== Homo sapiens Amyloid-beta A4 precursor protein-binding family A member 3 (APBA3) [O96018] ==

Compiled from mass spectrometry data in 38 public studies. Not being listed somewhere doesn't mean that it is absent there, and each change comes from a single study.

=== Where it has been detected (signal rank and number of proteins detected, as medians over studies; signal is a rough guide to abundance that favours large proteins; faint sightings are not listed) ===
  induced hepatocytes | no. 2000 of 5900 (1 study)
  Hs 578T cells | no. 3600 of 5500 (1 study)
  QBI-293 cells | no. 4400 of 7000 (1 study)
  induced pluripotent stem cells | no. 5000 of 8800 (4 studies, 980 to 6700)
  HMy2.C1R cells | no. 4900 of 7700 (1 study)
  MIA PaCa-2 cells | no. 5000 of 7800 (2 studies, 4600 to 5300)
  Flp-In T-REx 293 cells | no. 5300 of 8300 (1 study)
  NCI-H929 cells | no. 5500 of 8500 (1 study)
  PANC-1 cells | no. 5500 of 8200 (2 studies, 4900 to 6000)
  lymphoma cell lines | no. 5800 of 9100 (1 study)
  blood outgrowth endothelial cells | no. 5700 of 8300 (1 study)
  MDA-MB-231 cells | no. 6100 of 9500 (2 studies, 5500 to 6600)
  cardiac endothelial cells | no. 5700 of 8400 (1 study)
  HMC3 cells | no. 5700 of 8200 (1 study)
  HUVEC | no. 5800 of 8500 (1 study)
  kidney endothelial cells | no. 5800 of 8500 (1 study)
  lung endothelial cells | no. 5900 of 8500 (1 study)
  HEK293 cells | no. 6000 of 8700 (1 study)
  Huh7 cells | no. 7100 of 10000 (2 studies, 6800 to 7400)
  SK-MEL-28 cells | no. 7600 of 11000 (1 study)

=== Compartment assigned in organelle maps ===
  cytosol, including cytoskeleton | HCC827 cells, NCI-H322 cells
  cytosol | HEK293 cells, SGBS preadipocytes

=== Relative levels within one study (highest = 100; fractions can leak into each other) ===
  pleura cancer cell lines 100, stomach cancer cell lines 64, pancreas cancer cell lines 59, prostate cancer cell lines 58, down to bone cancer cell lines 32
  TALL-104 cells 100, HPB-ALL cells 81, CCRF-SB cells 81, MOLT-17 cells 76, down to MOLT-4 cells 42

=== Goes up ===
  Torin vs DMSO [cultured human cells (FamC set)]: 1.3-fold (n=4)
  FBL knockdown vs scrambled control, 48 h [cultured human cells]: 1.3-fold (n=3)
  iPSC 201B7 vs parental dermal fibroblasts [human induced pluripotent stem cells 201B7 vs human dermal fibroblasts HDF1388 in culture]: 5-fold (n=3)
  triciribine (24 h) vs DMSO (24 h) [human KASUMI-10 acute lymphoblastic leukemia cells]: 1.3-fold (n=4)
  differentiation day 4 (96 h) vs proliferating myoblasts (day -1) [immortalized human KM155C25 skeletal muscle satellite cells]: 1.4-fold (n=3)
  acidic pH 6.4 vs pH 7.4, both in hypoxia [human SW1222 colorectal cancer cells]: 1.7-fold (n=3)

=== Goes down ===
  menadione vs untreated [human DU145 prostate cancer cells]: 1.7-fold (n=4)
  embryoid body differentiation vs undifferentiated stem cells [embryoid bodies differentiated from human H9 embryonic stem cells vs human H9 embryonic stem cells]: 1.3-fold (n=3)
  CB093 (24 h) vs DMSO [human HCT-116 colon cancer cells]: 1.6-fold (n=4)
  induced hepatocytes vs iPSCs, both control [induced hepatocytes differentiated from human iPSCs in culture vs human induced pluripotent stem cells]: 1.7-fold (n=5)
  day 3 of neuronal differentiation vs undifferentiated iPSCs [human KOLF2.1J iPSCs differentiated into neurons in culture]: 2.1-fold (n=5)
  day 7 of neuronal differentiation vs undifferentiated iPSCs [human KOLF2.1J iPSCs differentiated into neurons in culture]: 2.2-fold (n=5)
  day 10 of neuronal differentiation vs undifferentiated iPSCs [human KOLF2.1J iPSCs differentiated into neurons in culture]: 2.3-fold (n=5)
  day 14 of neuronal differentiation vs undifferentiated iPSCs [human KOLF2.1J iPSCs differentiated into neurons in culture]: 2.5-fold (n=5)
  day 21 of neuronal differentiation vs undifferentiated iPSCs [human KOLF2.1J iPSCs differentiated into neurons in culture]: 2.7-fold (n=5)
  compound T (48 h) vs DMSO [human NCI-H660 cells]: quantified only in H660 DMSO (n=3)
  day 3 vs day 0 of neuronal induction, 2D culture [human ReNcell neural stem cells differentiated into neurons]: 2.8-fold (n=2)
  day 8 vs day 0 of neuronal induction, 2D culture [human ReNcell neural stem cells differentiated into neurons]: 7.9-fold (n=2)
  day 18 vs day 0 of neuronal induction, 2D culture [human ReNcell neural stem cells differentiated into neurons]: 4.9-fold (n=2)
  day 3 vs day 0 of neuronal induction, 3D culture [human ReNcell neural stem cells differentiated into neurons]: 1.9-fold (n=2); this study has 2 more such comparisons

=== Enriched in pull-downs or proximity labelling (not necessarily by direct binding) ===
  FIH-V5 pull-down vs EGFP control, native lysis [anti-V5 pull-downs from native lysates of human HEK293 cells transfected with EGFP or FIH-V5]: quantified only in FIH-V5 bait (n=4)

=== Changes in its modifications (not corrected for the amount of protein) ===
  S11 phosphorylation (O96018): ionizing irradiation vs not irradiated, RICTOR knockdown [human ACHN kidney cancer cells with RICTOR shRNA]: 11-fold higher (n=4)
  S9 and/or S11 phosphorylation (O96018): differentiated adipocytes (solvent) vs preadipocytes [differentiated human SGBS adipocytes at day 12 vs human SGBS preadipocytes]: 1.5-fold lower (n=4)